## exosc3 (Exosome complex component RRP40), Danio rerio

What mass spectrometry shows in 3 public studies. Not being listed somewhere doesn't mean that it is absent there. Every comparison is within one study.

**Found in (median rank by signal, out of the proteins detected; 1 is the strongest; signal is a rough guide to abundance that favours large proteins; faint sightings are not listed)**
  PAC2 cells | no. 2400 of 6400 (1 study)
  larval trunk | no. 3900 of 6800 (1 study)
  larva | no. 4000 of 6000 (1 study)

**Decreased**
  day 28 (late stationary phase) vs day 4 (early exponential phase), in zebrafish PAC2 embryonic cell line cultured cells: 1.7× (n=3)